# rplC, 50S ribosomal protein L3 in Aggregatibacter aphrophilus [A0A336N9M2]

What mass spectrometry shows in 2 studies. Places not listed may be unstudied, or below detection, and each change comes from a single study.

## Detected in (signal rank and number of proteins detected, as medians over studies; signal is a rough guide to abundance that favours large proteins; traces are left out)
• cultured cells  rank 120 of 1600 (1 study)
• HGEK-16 gingival keratinocytes (Homo sapiens with Aggregatibacter aphrophilus with Aggregatibacter actinomycetemcomitans)  rank 2100 of 3300 (1 study)
• HGEK-16 gingival keratinocytes (Homo sapiens with Aggregatibacter aphrophilus)  rank 2200 of 3300 (1 study)

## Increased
• immortalized human gingival keratinocyte HGEK-16 cells | HK83 Δhcp vs wild-type HK83, both with A. actinomycetemcomitans JP2 | 2.1x (n=6)